Polar metabolites of cooked pectoralis profundus from grain-finished Black Angus cattle (early-eluting positive-mode LC-MS)

Pectoralis profundus (brisket) muscle was collected at slaughter from commercially raised Black Angus cattle. The cattle grazed native pasture before spending about 130 days on a grain ration in a Midwest feedlot, and were 18 to 22 months old at slaughter. The meat was ground, cooked into patties to an internal 71 °C, and profiled by untargeted LC-MS in a mode suited to hydrophilic, positively charged compounds such as amino acids, dipeptides and short-chain acylcarnitines.

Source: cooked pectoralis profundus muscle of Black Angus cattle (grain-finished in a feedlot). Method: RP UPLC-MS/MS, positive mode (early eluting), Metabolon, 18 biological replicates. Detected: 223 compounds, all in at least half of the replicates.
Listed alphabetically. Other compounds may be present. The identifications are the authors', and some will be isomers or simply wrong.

| metabolite | found in |
| --- | --- |
| 1-Methyl-4-imidazoleacetic acid | 18/18 |
| 1-Methyl-5-imidazoleacetic acid | 18/18 |
| 1-Methyl-5-imidazolelactic acid | 18/18 |
| 1-Methyladenosine | 18/18 |
| 1-Methylhistamine | 18/18 |
| 1-Methylhistidine | 18/18 |
| 1-Methylinosine | 18/18 |
| 2'-O-Methylcytidine | 11/18 |
| 2,8-Quinolinediol | 17/18 |
| 2-Aminoheptanoic acid | 16/18 |
| 2-Oxoarginine (tentative) | 18/18 |
| 3-Amino-2-piperidone | 18/18 |
| 3-Aminoisobutyric acid | 18/18 |
| 3-Hydroxybutyrylglycine (tentative) | 18/18 |
| 3-Hydroxyhexanoylcarnitine | 18/18 |
| 3-Hydroxyisovalerylcarnitine | 18/18 |
| 3-Methoxytyrosine | 18/18 |
| 3-Ureidopropionic acid | 18/18 |
| 4-Acetamidobutanoic acid | 15/18 |
| 4-Guanidinobutanoic acid | 18/18 |
| 4-Hydroxybutyric acid | 18/18 |
| 4-Hydroxyglutamic acid | 18/18 |
| 4-Hydroxyphenylacetoylcarnitine | 18/18 |
| 5'-Methylthioadenosine | 16/18 |
| 5-(Galactosylhydroxy)lysine | 18/18 |
| 5-Aminovaleric acid | 18/18 |
| 5-Aminovaleric acid betaine | 18/18 |
| 5-Hydroxylysine | 18/18 |
| 5-Methylthioribose (tentative) | 15/18 |
| 7-Methylguanine | 18/18 |
| Adenine | 18/18 |
| Adenosine | 18/18 |
| ADMA or SDMA | 18/18 |
| ADP | 18/18 |
| ADP-ribose | 18/18 |
| AICAR | 18/18 |
| Alanine | 18/18 |
| Alanylleucine | 18/18 |
| Anserine | 18/18 |
| Arginine | 18/18 |
| Argininic acid (tentative) | 18/18 |
| Argininosuccinic acid | 18/18 |
| Asparagine | 18/18 |
| Aspartic acid | 18/18 |
| Benzoylcarnitine (tentative) | 18/18 |
| beta-Alanine | 18/18 |
| Betaine | 18/18 |
| CAR 2:0 | 18/18 |
| CAR 3:0 | 18/18 |
| CAR 3:0;DC | 18/18 |
| CAR 4:0 | 18/18 |
| CAR 4:0;DC | 18/18 |
| CAR 4:0;OH | 18/18 |
| CAR 4:1 | 18/18 |
| CAR 5:0 | 18/18 |
| CAR 5:0;DC | 18/18 |
| CAR 6:0 | 18/18 |
| CAR 6:0;DC | 18/18 |
| CAR 6:0;OH | 18/18 |
| CAR 8:0;OH | 18/18 |
| Carboxymethylarginine | 18/18 |
| Carnitine | 18/18 |
| Carnosine | 18/18 |
| CDP-choline | 18/18 |
| Choline | 18/18 |
| Citrulline | 18/18 |
| Creatine | 18/18 |
| Creatinine | 18/18 |
| Cysteine | 18/18 |
| Cysteine-glutathione disulfide | 18/18 |
| Cysteinesulfinic acid | 18/18 |
| Cysteinylglycine | 18/18 |
| Cytidine | 18/18 |
| Deoxycarnitine | 18/18 |
| dGMP | 16/18 |
| Dihydrothymine | 12/18 |
| Dihydroxyacetone phosphate | 18/18 |
| Dimethyl sulfone | 18/18 |
| Dimethylglycine | 18/18 |
| Ergothioneine | 18/18 |
| Formiminoglutamic acid | 18/18 |
| Fructosyllysine | 18/18 |
| gamma-Glutamyl-epsilon-lysine | 18/18 |
| gamma-Glutamylglutamic acid | 14/18 |
| gamma-Glutamylglutamine | 18/18 |
| gamma-Glutamylglycine | 18/18 |
| gamma-Glutamylhistidine | 18/18 |
| gamma-Glutamylleucine | 18/18 |
| gamma-Glutamyllysine | 18/18 |
| gamma-Glutamylmethionine | 18/18 |
| gamma-Glutamylthreonine | 18/18 |
| gamma-Glutamylvaline | 14/18 |
| Glutamic acid | 18/18 |
| Glutamic acid 5-methyl ester | 18/18 |
| Glutamine | 18/18 |
| Glutathione | 18/18 |
| Glutathione disulfide | 18/18 |
| Glycerophosphocholine | 18/18 |
| Glycerophosphoethanolamine | 18/18 |
| Glycerophosphoglycerol | 18/18 |
| Glycerophosphoinositol (tentative) | 18/18 |
| Glycerophosphoserine (tentative) | 18/18 |
| Glycine | 18/18 |
| Glycylisoleucine | 18/18 |
| Glycylleucine | 18/18 |
| Glycylvaline | 18/18 |
| Guanidoacetic acid | 18/18 |
| Guanine | 18/18 |
| Hercynine (tentative) | 13/18 |
| Histamine | 18/18 |
| Homoarginine | 18/18 |
| Homocitrulline | 18/18 |
| Homocysteine | 18/18 |
| Homostachydrine (tentative) | 18/18 |
| Hydroxyasparagine (tentative) | 18/18 |
| Hydroxytrimethyllysine (tentative) | 18/18 |
| Hypotaurine | 18/18 |
| Imidazolelactic acid | 18/18 |
| Imidazolepropionic acid | 18/18 |
| Indole-3-carboxaldehyde | 18/18 |
| Isoleucine | 18/18 |
| Isoleucylhydroxyproline (tentative) | 18/18 |
| Kynurenine | 18/18 |
| Leucine | 18/18 |
| Leucylglutamine (tentative) | 18/18 |
| Leucylglycine | 18/18 |
| Leucylhydroxyproline (tentative) | 18/18 |
| Lysine | 18/18 |
| Methionine | 18/18 |
| Methionine sulfone | 18/18 |
| Methionine sulfoxide | 18/18 |
| Methyl glucopyranoside | 18/18 |
| Methylguanidine | 18/18 |
| Methylphosphate | 18/18 |
| Methylsuccinoylcarnitine | 18/18 |
| Methylurea | 12/18 |
| N,N,N-Trimethyl-alanylproline betaine | 18/18 |
| N,N-Dimethyl-Pro-Pro | 18/18 |
| N,N-Dimethylalanine | 17/18 |
| N-(ADP-ribosyl)-arginine (tentative) | 14/18 |
| N-Acetylarginine | 18/18 |
| N-Acetylasparagine | 18/18 |
| N-Acetylaspartylglutamic acid | 18/18 |
| N-Acetylcarnosine | 18/18 |
| N-Acetylglucosaminylasparagine | 16/18 |
| N-Acetylglutamic acid | 18/18 |
| N-Acetylglutamine | 18/18 |
| N-Acetylglycine | 18/18 |
| N-Acetylmethionine sulfoxide | 18/18 |
| N-Acetylneuraminic acid | 18/18 |
| N-Acetylputrescine | 18/18 |
| N-Glycolylneuraminic acid | 18/18 |
| N-Methyl-GABA | 18/18 |
| N-Methylalanine | 18/18 |
| N-Methylpipecolic acid | 15/18 |
| N1-Acetylspermidine or N8-Acetylspermidine | 18/18 |
| N2,N2-Dimethylguanosine | 10/18 |
| N4-Acetylcytidine | 12/18 |
| N6,N6,N6-Trimethyllysine | 18/18 |
| N6-Carboxymethyllysine | 18/18 |
| N6-Methyllysine | 18/18 |
| NAD+ | 18/18 |
| Nicotinamide | 18/18 |
| Nicotinamide N-oxide | 18/18 |
| Nicotinamide riboside | 18/18 |
| Nicotinic acid | 18/18 |
| NMN | 18/18 |
| O-Methyltyrosine | 16/18 |
| O-Sulfotyrosine | 18/18 |
| o-Tyrosine | 13/18 |
| Ophthalmic acid | 18/18 |
| Ornithine | 18/18 |
| Oxindolylalanine | 18/18 |
| Phe-Gly | 18/18 |
| Phenethylamine | 17/18 |
| Phenylacetylcarnitine | 18/18 |
| Phenylalanine | 18/18 |
| Phosphocholine | 18/18 |
| Pipecolic acid | 18/18 |
| Piperidine | 18/18 |
| Pro-Hyp-Pro | 18/18 |
| Proline | 18/18 |
| Prolylglycine | 18/18 |
| Pseudouridine | 18/18 |
| Putrescine | 18/18 |
| Pyridoxal | 18/18 |
| Pyridoxamine | 18/18 |
| Pyridoxamine 5'-phosphate | 18/18 |
| Pyridoxine | 18/18 |
| S-Adenosylmethionine | 18/18 |
| S-Lactoylglutathione | 14/18 |
| S-Methylcysteine | 18/18 |
| S-Methylcysteine sulfoxide | 18/18 |
| S-Methylmethionine | 18/18 |
| Saccharopine | 18/18 |
| Sarcosine | 12/18 |
| Serine | 18/18 |
| Serotonin | 13/18 |
| Spermidine | 18/18 |
| Spermine | 18/18 |
| Stachydrine | 18/18 |
| Succinylcarnitine | 18/18 |
| Succinylglutamine | 18/18 |
| Taurine | 18/18 |
| Thiamine | 18/18 |
| Thiamine monophosphate | 15/18 |
| Thioproline | 18/18 |
| Threonine | 18/18 |
| Threonylphenylalanine | 18/18 |
| Tiglylcarnitine | 18/18 |
| trans-4-Hydroxyproline | 18/18 |
| Trigonelline | 18/18 |
| Trimethylamine N-oxide | 14/18 |
| Tryptophan | 18/18 |
| Tryptophylglycine | 18/18 |
| Tyramine | 18/18 |
| Tyrosine | 18/18 |
| Uracil | 18/18 |
| Urea | 18/18 |
| Valine | 18/18 |
| Valylglutamine | 18/18 |
| Valylglycine | 18/18 |
| Valylleucine | 18/18 |

The list includes the histidine dipeptides typical of skeletal muscle (carnosine, anserine, N-acetylcarnosine), together with creatine, creatinine and carnitine. Products of heating and oxidation also appear, among them fructosyllysine, N6-carboxymethyllysine and methionine sulfoxide, as expected in cooked meat. Plant-derived betaines such as stachydrine and trigonelline most likely come from the diet.